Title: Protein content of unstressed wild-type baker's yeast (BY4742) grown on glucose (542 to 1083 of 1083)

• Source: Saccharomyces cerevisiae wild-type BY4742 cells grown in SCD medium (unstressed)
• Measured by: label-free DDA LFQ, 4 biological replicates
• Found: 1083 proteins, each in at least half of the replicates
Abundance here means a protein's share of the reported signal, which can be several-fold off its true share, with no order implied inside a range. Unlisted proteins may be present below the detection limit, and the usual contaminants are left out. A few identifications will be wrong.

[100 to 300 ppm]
• AAP1 (Alanine/arginine aminopeptidase)
• ABF2 (ARS-binding factor 2, mitochondrial)
• ADE12 (Adenylosuccinate synthetase)
• ADE4 (Amidophosphoribosyltransferase)
• ALO1 (D-arabinono-1,4-lactone oxidase)
• ARC35 (Actin-related protein 2/3 complex subunit 2)
• ARD1 (N-terminal acetyltransferase A complex catalytic subunit ARD1)
• ARG4 (Argininosuccinate lyase)
• ARL1 (ADP-ribosylation factor-like protein 1)
• ATP3 (ATP synthase subunit gamma, mitochondrial)
• BCY1 (cAMP-dependent protein kinase regulatory subunit)
• BGL2 (Glucan 1,3-beta-glucosidase)
• BNA6 (Nicotinate-nucleotide pyrophosphorylase [carboxylating])
• BRX1 (Ribosome biogenesis protein BRX1)
• CAP1 (F-actin-capping protein subunit alpha)
• CAR2 (Ornithine aminotransferase)
• CBR1 (NADH-cytochrome b5 reductase 1)
• CDC28 (Cyclin-dependent kinase 1)
• CDC42 (Cell division control protein 42)
• CHA1 (Catabolic L-serine/threonine dehydratase)
• COR1 (Cytochrome b-c1 complex subunit 1, mitochondrial)
• CPA1 (Carbamoyl phosphate synthase arginine-specific small chain)
• CRM1 (Exportin-1)
• EHT1 (Medium-chain fatty acid ethyl ester synthase/esterase 2)
• EMI2 (Putative glucokinase-2)
• ERG1 (Squalene epoxidase ERG1)
• ERG27 (3-keto-steroid reductase ERG27)
• ERG9 (Squalene synthase ERG9)
• ERP1 (Protein ERP1)
• FAA4 (Long-chain-fatty-acid--CoA ligase 4)
• GCD2 (Translation initiation factor eIF2B subunit delta)
• GLO1 (Glyoxalase I)
• GLO3 (ADP-ribosylation factor GTPase-activating protein GLO3)
• GPX2 (Glutathione peroxidase-like peroxiredoxin 2)
• HAM1 (Inosine triphosphate pyrophosphatase)
• HMF1 (Protein HMF1)
• HOM3 (Aspartokinase)
• HTZ1 (Histone H2A.Z)
• HXT1 (Low-affinity glucose transporter HXT1)
• IRC24 (Benzil reductase ((S)-benzoin forming) IRC24)
• KGD2 (Dihydrolipoyllysine-residue succinyltransferase component of 2-oxoglutarate dehydrogenase complex, mitochondrial)
• KRE2 (Glycolipid 2-alpha-mannosyltransferase)
• KTR1 (Alpha-1,2 mannosyltransferase KTR1)
• LYS9 (Saccharopine dehydrogenase [NADP(+), L-glutamate-forming])
• MAE1 (NAD-dependent malic enzyme, mitochondrial)
• MCK1 (Protein kinase MCK1)
• MCR1 (NADH-cytochrome b5 reductase 2)
• MDH3 (Malate dehydrogenase, peroxisomal)
• MEU1 (S-methyl-5'-thioadenosine phosphorylase)
• MGE1 (GrpE protein homolog, mitochondrial)
• MNN9 (Mannan polymerase complexes subunit MNN9)
• MRI1 (Methylthioribose-1-phosphate isomerase)
• MRT4 (Ribosome assembly factor MRT4)
• MTC1 (Maintenance of telomere capping protein 1)
• MYO2 (Myosin-2)
• NAT1 (N-terminal acetyltransferase A complex subunit NAT1)
• NCL1 (Multisite-specific tRNA:(cytosine-C(5))-methyltransferase)
• NCP1 (NADPH--cytochrome P450 reductase)
• NMD3 (60S ribosomal export protein NMD3)
• NOG1 (Nucleolar GTP-binding protein 1)
• NPT1 (Nicotinate phosphoribosyltransferase)
• NUG1 (Nuclear GTP-binding protein NUG1)
• PIS1 (CDP-diacylglycerol--inositol 3-phosphatidyltransferase)
• POB3 (FACT complex subunit POB3)
• PRE10 (Probable proteasome subunit alpha type-7)
• PRP43 (Pre-mRNA-splicing factor ATP-dependent RNA helicase PRP43)
• PRS5 (Ribose-phosphate pyrophosphokinase 5)
• PTC2 (Protein phosphatase 2C homolog 2)
• PUF6 (Pumilio homology domain family member 6)
• PUP1 (Proteasome subunit beta type-2)
• PUP3 (Proteasome subunit beta type-3)
• PUT2 (Delta-1-pyrroline-5-carboxylate dehydrogenase, mitochondrial)
• PYP1 (Polyol phosphate phosphatase PYP1)
• QCR2 (Cytochrome b-c1 complex subunit 2, mitochondrial)
• RAD23 (UV excision repair protein RAD23)
• RAS2 (Ras-like protein 2)
• RFC4 (Replication factor C subunit 4)
• RHO5 (GTP-binding protein RHO5)
• RPA135 (DNA-directed RNA polymerase I subunit RPA135)
• RPB8 (DNA-directed RNA polymerases I, II, and III subunit RPABC3)
• RPL9B (Large ribosomal subunit protein uL6B)
• RPN10 (26S proteasome regulatory subunit RPN10)
• RPN7 (26S proteasome regulatory subunit RPN7)
• RPO21 (DNA-directed RNA polymerase II subunit RPB1)
• RRB1 (Ribosome assembly protein RRB1)
• SAC1 (Phosphatidylinositol-3-phosphatase SAC1)
• SAM4 (Homocysteine S-methyltransferase 2)
• SEC13 (Protein transport protein SEC13)
• SEC28 (Coatomer subunit epsilon)
• SLC1 (1-acyl-sn-glycerol-3-phosphate acyltransferase)
• SOD2 (Superoxide dismutase [Mn], mitochondrial)
• SPN1 (Transcription factor SPN1)
• SPT16 (FACT complex subunit SPT16)
• SPT5 (Transcription elongation factor SPT5)
• STE24 (CAAX prenyl protease 1)
• STO1 (Nuclear cap-binding protein complex subunit 1)
• SXM1 (Importin beta SMX1)
• TIF4631 (Eukaryotic initiation factor 4F subunit p150)
• TPS3 (Trehalose synthase complex regulatory subunit TPS3)
• TRP3 (Multifunctional tryptophan biosynthesis protein)
• TRX1 (Thioredoxin-1)
• TUP1 (General transcriptional corepressor TUP1)
• URA4 (Dihydroorotase)
• XRN1 (5'-3' exoribonuclease 1)
• YCP4 (Flavoprotein-like protein YCP4)
• YET1 (Endoplasmic reticulum transmembrane protein 1)
• YGR054W (Eukaryotic translation initiation factor 2A)
• YIP3 (Prenylated Rab acceptor 1)
• YKR018C (IML2-like protein YKR018C)
• YNL115C (Uncharacterized vacuolar membrane protein YNL115C)
• YNR021W (UPF0674 endoplasmic reticulum membrane protein YNR021W)
• YPT52 (GTP-binding protein YPT52)
• ZPR1 (Zinc finger chaperone ZPR1)
• ZRC1 (Vacuolar zinc transporter ZRC1)

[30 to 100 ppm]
• AAH1 (Adenine deaminase)
• ACB1 (Acyl-CoA-binding protein)
• ACO2 (Homocitrate dehydratase, mitochondrial)
• ADE1 (Phosphoribosylaminoimidazole-succinocarboxamide synthase)
• ADE17 (Bifunctional purine biosynthesis protein ADE17)
• ADE2 (Phosphoribosylaminoimidazole carboxylase)
• AIM45 (Probable electron transfer flavoprotein subunit alpha, mitochondrial)
• AIM9 (Altered inheritance of mitochondria protein 9, mitochondrial)
• ALD5 (Aldehyde dehydrogenase 5, mitochondrial)
• ALE1 (Lysophospholipid acyltransferase)
• ALG9 (Alpha-1,2-mannosyltransferase ALG9)
• AMD1 (AMP deaminase)
• APE1 (Vacuolar aminopeptidase 1)
• ARC15 (Actin-related protein 2/3 complex subunit 5)
• ARC18 (Actin-related protein 2/3 complex subunit 3)
• ARC40 (Actin-related protein 2/3 complex subunit 1)
• ARG5,6 (Protein ARG5,6, mitochondrial)
• ARI1 (NADPH-dependent aldehyde reductase ARI1)
• ARO3 (Phospho-2-dehydro-3-deoxyheptonate aldolase, phenylalanine-inhibited)
• ARO7 (Chorismate mutase)
• ATG27 (Autophagy-related protein 27)
• ATP15 (ATP synthase subunit epsilon, mitochondrial)
• ATP4 (ATP synthase subunit 4, mitochondrial)
• ATP7 (ATP synthase subunit d, mitochondrial)
• BBC1 (Myosin tail region-interacting protein MTI1)
• BCH1 (Protein BCH1)
• BCP1 (Protein BCP1)
• BNA1 (3-hydroxyanthranilate 3,4-dioxygenase)
• BNA5 (Kynureninase)
• CAF16 (CCR4-associated factor 16)
• CAJ1 (Protein CAJ1)
• CAP2 (F-actin-capping protein subunit beta)
• CAR1 (Arginase)
• CBC2 (Nuclear cap-binding protein subunit 2)
• CCP1 (Cytochrome c peroxidase, mitochondrial)
• CCS1 (Superoxide dismutase 1 copper chaperone)
• CDC10 (Cell division control protein 10)
• CDC11 (Cell division control protein 11)
• CDC12 (Cell division control protein 12)
• CDC3 (Cell division control protein 3)
• CDC37 (Hsp90 co-chaperone Cdc37)
• CDC39 (General negative regulator of transcription subunit 1)
• CDC73 (Cell division control protein 73)
• CHO2 (Phosphatidylethanolamine N-methyltransferase)
• CIR1 (Probable electron transfer flavoprotein subunit beta)
• CKA2 (Casein kinase II subunit alpha')
• CMK2 (Calcium/calmodulin-dependent protein kinase II)
• CPR5 (Peptidyl-prolyl cis-trans isomerase D)
• CPS1 (Carboxypeptidase S)
• CSE1 (Importin alpha re-exporter)
• CSR1 (Phosphatidylinositol transfer protein CSR1)
• CTR9 (RNA polymerase-associated protein CTR9)
• CTS1 (Endochitinase)
• CUB1 (Cu(2+) suppressing and bleomycin sensitive protein 1)
• DBP3 (ATP-dependent RNA helicase DBP3)
• DBP8 (ATP-dependent RNA helicase DBP8)
• DBP9 (ATP-dependent RNA helicase DBP9)
• DCS1 (m7GpppX diphosphatase)
• DIC1 (Mitochondrial dicarboxylate transporter)
• DID2 (Vacuolar protein-sorting-associated protein 46)
• DIM1 (Dimethyladenosine transferase)
• DNM1 (Dynamin-related protein DNM1)
• DOG2/DOG1 (2-deoxyglucose-6-phosphate phosphatase 2)
• DPH5 (Diphthine methyl ester synthase)
• DRS1 (ATP-dependent RNA helicase DRS1)
• DST1 (Transcription elongation factor S-II)
• DTD1 (D-aminoacyl-tRNA deacylase)
• ECM29 (Proteasome component ECM29)
• EDC3 (Enhancer of mRNA-decapping protein 3)
• EDE1 (EH domain-containing and endocytosis protein 1)
• EFM4 (Protein-lysine N-methyltransferase EFM4)
• ELO1 (Fatty acid elongase 1)
• ELO2 (Fatty acid elongase 2)
• ELP2 (Elongator complex protein 2)
• EMC1 (ER membrane protein complex subunit 1)
• EMC2 (ER membrane protein complex subunit 2)
• EMC4 (ER membrane protein complex subunit 4)
• EMG1 (Ribosomal RNA small subunit methyltransferase NEP1)
• EMP47 (Protein EMP47)
• EMW1 (Essential for maintenance of the cell wall protein 1)
• ENP1 (Essential nuclear protein 1)
• ERB1 (Ribosome biogenesis protein ERB1)
• ERG26 (Sterol-4-alpha-carboxylate 3-dehydrogenase ERG26, decarboxylating)
• ERG3 (Delta(7)-sterol 5(6)-desaturase ERG3)
• ERV46 (ER-derived vesicles protein ERV46)
• ETR1 (Enoyl-[acyl-carrier-protein] reductase, mitochondrial)
• EXG1 (Glucan 1,3-beta-glucosidase I/II)
• FAT1 (Very long-chain fatty acid transport protein)
• FCY1 (Cytosine deaminase)
• FMP41 (Oxaloacetate tautomerase FMP41, mitochondrial)
• FOL2 (GTP cyclohydrolase 1)
• FPR2 (Peptidyl-prolyl cis-trans isomerase FPR2)
• FSF1 (Sideroflexin FSF1)
• FSH1 (Family of serine hydrolases 1)
• GAD1 (Glutamate decarboxylase)
• GAS5 (1,3-beta-glucanosyltransferase GAS5)
• GBP2 (Serine/arginine (SR)-type shuttling mRNA binding protein GBP2)
• GCD6 (Translation initiation factor eIF2B subunit epsilon)
• GCD7 (Translation initiation factor eIF2B subunit beta)
• GCN20 (Protein GCN20)
• GCS1 (ADP-ribosylation factor GTPase-activating protein GCS1)
• GCV1 (Aminomethyltransferase, mitochondrial)
• GCV2 (Glycine dehydrogenase (decarboxylating), mitochondrial)
• GDA1 (Guanosine-diphosphatase)
• GET4 (Golgi to ER traffic protein 4)
• GGA2 (ADP-ribosylation factor-binding protein GGA2)
• GLO2 (Hydroxyacylglutathione hydrolase, cytoplasmic isozyme)
• GNP1 (High-affinity glutamine permease)
• GOS1 (Golgi SNAP receptor complex member 1)
• GPD2 (Glycerol-3-phosphate dehydrogenase [NAD(+)] 2, mitochondrial)
• GPH1 (Glycogen phosphorylase)
• GRX2 (Glutaredoxin-2)
• GSH2 (Glutathione synthetase GSH2)
• GSY2 (Glycogen [starch] synthase isoform 2)
• GTT1 (Glutathione S-transferase 1)
• HCR1 (Eukaryotic translation initiation factor 3 subunit J)
• HEM1 (5-aminolevulinate synthase, mitochondrial)
• HGH1 (Protein HGH1)
• HIS4 (Histidine biosynthesis trifunctional protein)
• HIS7 (Imidazole glycerol phosphate synthase hisHF)
• HMO1 (High mobility group protein 1)
• HMT1 (Protein arginine N-methyltransferase 1)
• HNT1 (Adenosine 5'-monophosphoramidase HNT1)
• HOC1 (Putative glycosyltransferase HOC1)
• HOG1 (Mitogen-activated protein kinase HOG1)
• HPT1 (Hypoxanthine-guanine phosphoribosyltransferase)
• HRP1 (Nuclear polyadenylated RNA-binding protein 4)
• HSP31 (Glutathione-independent glyoxalase HSP31)
• HSP78 (Heat shock protein 78, mitochondrial)
• HYR1 (Glutathione peroxidase-like peroxiredoxin HYR1)
• IKI3 (Elongator complex protein 1)
• IMD2 (Inosine-5'-monophosphate dehydrogenase 2)
• IMP4 (U3 small nucleolar ribonucleoprotein protein IMP4)
• INP53 (Polyphosphatidylinositol phosphatase INP53)
• IST2 (Increased sodium tolerance protein 2)
• KAP104 (Importin subunit beta-2)
• KAP95 (Importin subunit beta-1)
• KGD1 (2-oxoglutarate dehydrogenase, mitochondrial)
• KRE33 (RNA cytidine acetyltransferase)
• KRE6 (Beta-glucan synthesis-associated protein KRE6)
• KRR1 (KRR1 small subunit processome component)
• KTR3 (Probable mannosyltransferase KTR3)
• LAP2 (Leucine aminopeptidase 2)
• LAP3 (Cysteine proteinase 1, mitochondrial)
• LCB1 (Serine palmitoyltransferase 1)
• LSB3 (LAS seventeen-binding protein 3)
• LSC2 (Succinate--CoA ligase [ADP-forming] subunit beta, mitochondrial)
• LSG1 (Large subunit GTPase 1)
• LSM12 (Protein LSM12)
• LSM7 (LSM complex subunit LSM7)
• LYS4 (Homoaconitase, mitochondrial)
• MAK11 (Protein MAK11)
• MAK5 (ATP-dependent RNA helicase MAK5)
• MDM20 (N-terminal acetyltransferase B complex subunit MDM20)
• MDM38 (Mitochondrial distribution and morphology protein 38)
• MDN1 (Midasin)
• MDY2 (Ubiquitin-like protein MDY2)
• MEX67 (mRNA export factor MEX67)
• MNN11 (Probable alpha-1,6-mannosyltransferase MNN11)
• MNN5 (Alpha-1,2-mannosyltransferase MNN5)
• MRN1 (RNA-binding protein MRN1)
• MSC7 (Putative aldehyde dehydrogenase-like protein YHR039C)
• MSH2 (DNA mismatch repair protein MSH2)
• MTR4 (ATP-dependent RNA helicase DOB1)
• MYO5 (Myosin-5)
• NAN1 (NET1-associated nuclear protein 1)
• NAS6 (Probable 26S proteasome regulatory subunit p28)
• NDE1 (External NADH-ubiquinone oxidoreductase 1, mitochondrial)
• NFS1 (Cysteine desulfurase, mitochondrial)
• NHP2 (H/ACA ribonucleoprotein complex subunit NHP2)
• NHP6A (Non-histone chromosomal protein 6A)
• NIC96 (Nucleoporin NIC96)
• NIF3 (NGG1-interacting factor 3)
• NIP7 (60S ribosome subunit biogenesis protein NIP7)
• NIT3 (Omega-amidase NIT3)
• NMA111 (Pro-apoptotic serine protease NMA111)
• NMT1 (Glycylpeptide N-tetradecanoyltransferase)
• NOC2 (Nucleolar complex protein 2)
• NOG2 (Nucleolar GTP-binding protein 2)
• NOP12 (Nucleolar protein 12)
• NOP13 (Nucleolar protein 13)
• NOP16 (Nucleolar protein 16)
• NOP4 (Nucleolar protein 4)
• NOP6 (Nucleolar protein 6)
• NOP7 (Pescadillo homolog)
• NOP9 (Nucleolar protein 9)
• NPA3 (GPN-loop GTPase 1)
• NSP1 (Nucleoporin NSP1)
• NTH1 (Cytosolic neutral trehalase)
• NUP133 (Nucleoporin NUP133)
• NUP2 (Nucleoporin NUP2)
• NUP57 (Nucleoporin NUP57)
• OAC1 (Mitochondrial oxaloacetate transport protein)
• ODC2 (Mitochondrial 2-oxodicarboxylate carrier 2)
• OPI3 (Phosphatidyl-N-methylethanolamine N-methyltransferase)
• OSH7 (Oxysterol-binding protein homolog 7)
• OST3 (Dolichyl-diphosphooligosaccharide--protein glycosyltransferase subunit 3)
• PAC10 (Prefoldin subunit 3)
• PAN5 (2-dehydropantoate 2-reductase)
• PAP1 (Poly(A) polymerase)
• PBP1 (PAB1-binding protein 1)
• PCM1 (Phosphoacetylglucosamine mutase)
• PCS60 (Oxalate--CoA ligase)
• PDR16 (Phosphatidylinositol transfer protein PDR16)
• PDX3 (Pyridoxamine 5'-phosphate oxidase)
• PHB2 (Prohibitin-2)
• PHO13 (4-nitrophenylphosphatase)
• PHO3 (Constitutive acid phosphatase)
• PIM1 (Lon protease homolog, mitochondrial)
• PMR1 (Calcium-transporting ATPase 1)
• PMT4 (Dolichyl-phosphate-mannose--protein mannosyltransferase 4)
• PNO1 (Pre-rRNA-processing protein PNO1)
• PNP1 (Purine nucleoside phosphorylase)
• POL5 (rDNA transcriptional regulator POL5)
• POM33 (Pore membrane protein of 33 kDa)
• PRD1 (Saccharolysin)
• PRE4 (Proteasome subunit beta type-7)
• PRM15 (Phosphoribomutase)
• PRO1 (Glutamate 5-kinase)
• PRS4 (Ribose-phosphate pyrophosphokinase 4)
• PRX1 (Peroxiredoxin PRX1, mitochondrial)
• PSE1 (Importin subunit beta-3)
• PTC3 (Protein phosphatase 2C homolog 3)
• PUS1 (tRNA pseudouridine synthase 1)
• PUS7 (Multisubstrate pseudouridine synthase 7)
• PYC1 (Pyruvate carboxylase 1)
• QNS1 (Glutamine-dependent NAD(+) synthetase)
• RAP1 (DNA-binding protein RAP1)
• RBD2 (Rhomboid-type serine protease 2)
• RBG1 (Ribosome-interacting GTPase 1)
• RBG2 (Ribosome-interacting GTPase 2)
• RBK1 (Ribokinase)
• REP1 (Partitioning protein REP1)
• RET3 (Coatomer subunit zeta)
• RFA1 (Replication factor A protein 1)
• RFC3 (Replication factor C subunit 3)
• RHO3 (GTP-binding protein RHO3)
• RIB3 (3,4-dihydroxy-2-butanone 4-phosphate synthase)
• RIO2 (Serine/threonine-protein kinase RIO2)
• RKI1 (Ribose-5-phosphate isomerase)
• RLP24 (Ribosome biogenesis protein RLP24)
• RNQ1 ([PIN+] prion protein RNQ1)
• ROK1 (ATP-dependent RNA helicase ROK1)
• RPA12 (DNA-directed RNA polymerase I subunit RPA12)
• RPA43 (DNA-directed RNA polymerase I subunit RPA43)
• RPA49 (DNA-directed RNA polymerase I subunit RPA49)
• RPB3 (DNA-directed RNA polymerase II subunit RPB3)
• RPB5 (DNA-directed RNA polymerases I, II, and III subunit RPABC1)
• RPB7 (DNA-directed RNA polymerase II subunit RPB7)
• RPN12 (26S proteasome regulatory subunit RPN12)
• RPN13 (26S proteasome regulatory subunit RPN13)
• RPN8 (26S proteasome regulatory subunit RPN8)
• RRP1 (Ribosomal RNA-processing protein 1)
• RRP12 (Ribosomal RNA-processing protein 12)
• RRP14 (Ribosomal RNA-processing protein 14)
• RRP3 (ATP-dependent rRNA helicase RRP3)
• RSC8 (Chromatin structure-remodeling complex protein RSC8)
• RSP5 (E3 ubiquitin-protein ligase RSP5)
• RVS161 (Reduced viability upon starvation protein 161)
• RVS167 (Reduced viability upon starvation protein 167)
• SDO1 (Ribosome maturation protein SDO1)
• SDS22 (Protein phosphatase 1 regulatory subunit SDS22)
• SDS24 (Protein SDS24)
• SEC11 (Signal peptidase complex catalytic subunit SEC11)
• SEC17 (Alpha-soluble NSF attachment protein)
• SEC18 (Vesicular-fusion protein SEC18)
• SEC63 (Protein translocation protein SEC63)
• SEC7 (ADP-ribosylation factor guanine nucleotide-exchange factor SEC7)
• SER33 (D-3-phosphoglycerate dehydrogenase 2)
• SFB3 (SED5-binding protein 3)
• SHP1 (UBX domain-containing protein 1)
• SKP1 (Suppressor of kinetochore protein 1)
• SLY1 (Protein SLY1)
• SNQ2/PDR18 (Protein SNQ2)
• SRM1 (Guanine nucleotide exchange factor SRM1)
• SRP14 (Signal recognition particle subunit SRP14)
• SRP21 (Signal recognition particle subunit SRP21)
• SRP54 (Signal recognition particle subunit SRP54)
• SRP68 (Signal recognition particle subunit SRP68)
• SRP72 (Signal recognition particle subunit SRP72)
• SSA4 (Heat shock protein SSA4)
• STT3 (Dolichyl-diphosphooligosaccharide--protein glycosyltransferase subunit STT3)
• SVF1 (Ceramide-binding protein SVF1)
• SVP26 (Protein SVP26)
• SYP1 (Suppressor of yeast profilin deletion)
• TAF14 (Transcription initiation factor TFIID subunit 14)
• TCB3 (Tricalbin-3)
• TIM23 (Mitochondrial import inner membrane translocase subunit TIM23)
• TMA108 (Protein TMA108)
• TMA16 (Translation machinery-associated protein 16)
• TMA22 (Translation machinery-associated protein 22)
• TOM20 (Mitochondrial import receptor subunit TOM20)
• TPA1 (Prolyl 3,4-dihydroxylase TPA1)
• TPD3 (Protein phosphatase PP2A regulatory subunit A)
• TPM1 (Tropomyosin-1)
• TPS2 (Trehalose-phosphatase)
• TRM1 (tRNA (guanine(26)-N(2))-dimethyltransferase, mitochondrial)
• TRM82 (tRNA (guanine-N(7)-)-methyltransferase non-catalytic subunit TRM82)
• TRP4 (Anthranilate phosphoribosyltransferase)
• TRX3 (Thioredoxin-3, mitochondrial)
• TSR1 (Ribosome biogenesis protein TSR1)
• TUM1 (Thiosulfate sulfurtransferase TUM1)
• TWF1 (Twinfilin-1)
• UBC1 (Ubiquitin-conjugating enzyme E2 1)
• UBP6 (Ubiquitin carboxyl-terminal hydrolase 6)
• UFD2 (E4 ubiquitin-protein ligase UFD2)
• UGA1 (4-aminobutyrate aminotransferase)
• URA6 (Uridylate kinase)
• URB1 (Nucleolar pre-ribosomal-associated protein 1)
• UTH1 (Probable secreted beta-glucosidase UTH1)
• UTP10 (U3 small nucleolar RNA-associated protein 10)
• UTP13 (U3 small nucleolar RNA-associated protein 13)
• UTP15 (U3 small nucleolar RNA-associated protein 15)
• UTP22 (U3 small nucleolar RNA-associated protein 22)
• UTP5 (U3 small nucleolar RNA-associated protein 5)
• UTP6 (U3 small nucleolar RNA-associated protein 6)
• UTR4 (Enolase-phosphatase E1)
• VAC8 (Vacuolar protein 8)
• VID27 (Vacuolar import and degradation protein 27)
• VIP1 (Inositol hexakisphosphate and diphosphoinositol-pentakisphosphate kinase)
• VMA3 (V-type proton ATPase subunit c)
• VPS13 (Intermembrane lipid transfer protein VPS13)
• VPS21 (Vacuolar protein sorting-associated protein 21)
• VPS74 (Vacuolar protein sorting-associated protein 74)
• VTC2 (Vacuolar transporter chaperone complex subunit 2)
• VTC4 (Vacuolar transporter chaperone complex subunit 4)
• VTI1 (t-SNARE VTI1)
• WBP1 (Dolichyl-diphosphooligosaccharide--protein glycosyltransferase subunit WBP1)
• YBL036C (Pyridoxal phosphate homeostasis protein)
• YBT1 (ATP-dependent bile acid permease)
• YCR051W (Ankyrin repeat-containing protein YCR051W)
• YGL082W (Uncharacterized protein YGL082W)
• YGR210C (Uncharacterized GTP-binding protein YGR210C)
• YIR035C (Uncharacterized oxidoreductase YIR035C)
• YJL055W (LOG family protein YJL055W)
• YKR070W (Mitochondrial hydrolase YKR070W)
• YLR257W (Uncharacterized protein YLR257W)
• YMR027W (Damage-control phosphatase YMR027W)
• YNL108C (Uncharacterized protein YNL108C)
• YOL057W (Probable dipeptidyl peptidase 3)
• YOL098C (Uncharacterized protein YOL098C)
• YOR283W (Broad-specificity phosphatase YOR283W)
• YPK1 (Serine/threonine-protein kinase YPK1)
• YRB2 (Ran-specific GTPase-activating protein 2)
• YSA1 (ADP-ribose pyrophosphatase)
• YTM1 (Ribosome biogenesis protein YTM1)
• ZEO1 (Protein ZEO1)

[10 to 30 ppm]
• ADE8 (Phosphoribosylglycinamide formyltransferase)
• ADP1 (Probable ATP-dependent permease)
• AIM29 (Altered inheritance rate of mitochondria protein 29)
• ALG12 (Dol-P-Man:Man(7)GlcNAc(2)-PP-Dol alpha-1,6-mannosyltransferase)
• APL4 (AP-1 complex subunit gamma-1)
• ARG7 (Arginine biosynthesis bifunctional protein ArgJ, mitochondrial)
• ARP9 (Actin-like protein ARP9)
• AYR1 (NADPH-dependent 1-acyldihydroxyacetone phosphate reductase)
• BFR2 (Protein BFR2)
• CAB1 (Pantothenate kinase CAB1)
• CDC53 (Cell division control protein 53)
• CKS1 (Cyclin-dependent kinases regulatory subunit)
• CYC8 (General transcriptional corepressor CYC8)
• DBP10 (ATP-dependent RNA helicase DBP10)
• DOT5 (Peroxiredoxin DOT5)
• ENT3 (Epsin-3)
• ERG12 (Mevalonate kinase)
• ESS1 (Peptidyl-prolyl cis-trans isomerase ESS1)
• GCN3 (Translation initiation factor eIF2B subunit alpha)
• GET2 (Golgi to ER traffic protein 2)
• GGC1 (Mitochondrial GTP/GDP carrier protein 1)
• HIS5 (Histidinol-phosphate aminotransferase)
• HMG1 (3-hydroxy-3-methylglutaryl-coenzyme A reductase 1)
• IFA38 (Very-long-chain 3-oxoacyl-CoA reductase)
• ISW1 (ISWI chromatin-remodeling complex ATPase ISW1)
• LCB2 (Serine palmitoyltransferase 2)
• LEU9 (2-isopropylmalate synthase 2, mitochondrial)
• MAK21 (Ribosome biogenesis protein MAK21)
• MAP2 (Methionine aminopeptidase 2)
• MAS2 (Mitochondrial-processing peptidase subunit alpha)
• MCM6 (DNA replication licensing factor MCM6)
• MDH2 (Malate dehydrogenase, cytoplasmic)
• MGM101 (Mitochondrial genome maintenance protein MGM101)
• MKT1 (Post-transcriptional regulator MKT1)
• MLC1 (Myosin light chain 1)
• MSS116 (ATP-dependent RNA helicase MSS116, mitochondrial)
• NAB3 (Nuclear polyadenylated RNA-binding protein 3)
• NDC1 (Nucleoporin NDC1)
• OLE1 (Acyl-CoA desaturase 1)
• PBI2 (Protease B inhibitor 2)
• PPT1 (Serine/threonine-protein phosphatase T)
• PUS4 (tRNA pseudouridine synthase 4)
• PWP1 (Periodic tryptophan protein 1)
• RDL2 (Thiosulfate sulfurtransferase RDL2, mitochondrial)
• RFA3 (Replication factor A protein 3)
• RFC2 (Replication factor C subunit 2)
• RPC19 (DNA-directed RNA polymerases I and III subunit RPAC2)
• RRP43 (Exosome complex component RRP43)
• RRP9 (Ribosomal RNA-processing protein 9)
• RSC9 (Chromatin structure-remodeling complex subunit RSC9)
• RSR1 (Ras-related protein RSR1)
• RTG2 (Retrograde regulation protein 2)
• SCH9 (Serine/threonine-protein kinase SCH9)
• SCW4 (Probable family 17 glucosidase SCW4)
• SEY1 (Protein SEY1)
• SFH5 (Phosphatidylinositol transfer protein SFH5)
• SFT2 (Protein transport protein SFT2)
• SHS1 (Seventh homolog of septin 1)
• SNF1 (Carbon catabolite-derepressing protein kinase)
• SNF4 (5'-AMP-activated protein kinase subunit gamma)
• SOF1 (Protein SOF1)
• SOL2/SOL1 (6-phosphogluconolactonase-like protein 2)
• SPC1 (Signal peptidase complex subunit 1)
• SRP40 (Suppressor protein SRP40)
• SSE2 (Heat shock protein homolog SSE2)
• SST2 (Protein SST2)
• STV1 (V-type proton ATPase subunit a, Golgi isoform)
• TFS1 (Carboxypeptidase Y inhibitor)
• TOP2 (DNA topoisomerase 2)
• TRS31 (Trafficking protein particle complex subunit 31)
• UBP2 (Ubiquitin carboxyl-terminal hydrolase 2)
• UTP4 (U3 small nucleolar RNA-associated protein 4)
• VCX1 (Vacuolar calcium ion transporter)
• VMA10 (V-type proton ATPase subunit G)
• YCK2 (Casein kinase I homolog 2)
• YCR090C (UPF0587 protein YCR090C)
• YML131W (Uncharacterized membrane protein YML131W)
• YPR172W (Pyridoxamine 5'-phosphate oxidase homolog)

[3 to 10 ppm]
• ALD3 (Aldehyde dehydrogenase [NAD(P)+] 2)
• CET1 (mRNA-capping enzyme subunit beta)
• SVL3 (Styryl dye vacuolar localization protein 3)